# TPR_REGION domain-containing protein (CTR9), Cavia porcellus [H0VDN6]

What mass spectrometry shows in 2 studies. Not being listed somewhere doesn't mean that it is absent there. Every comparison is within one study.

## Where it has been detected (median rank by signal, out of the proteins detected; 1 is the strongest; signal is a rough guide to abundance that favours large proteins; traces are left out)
• retina | no. 960 of 6600 (1 study)
• sclera | no. 3500 of 6100 (1 study)
• choroid | no. 3900 of 6700 (1 study)

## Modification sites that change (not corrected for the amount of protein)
• S968 phosphorylation (XP_003465746.1): aortic constriction plus isoproterenol heart failure vs sham control [left ventricle free wall of guinea pig hearts]: 1.4× higher (n=4)